Title: mitochondrial carrier protein (Tb927.10.12840), Trypanosoma brucei [Tb927.10.12840:mRNA-p1]

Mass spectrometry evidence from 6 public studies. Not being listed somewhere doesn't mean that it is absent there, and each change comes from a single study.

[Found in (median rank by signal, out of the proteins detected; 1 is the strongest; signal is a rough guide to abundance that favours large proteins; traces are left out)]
- cultured cells — no. 420 of 3700 (4 studies, 250 to 630)
- bloodstream form — no. 870 of 3900 (1 study)

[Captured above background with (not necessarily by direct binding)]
- anti-GFP pull-downs from cryomilled Trypanosoma brucei cells; TbVPS23 pull-down vs untagged control pull-down: 2-fold (n=2)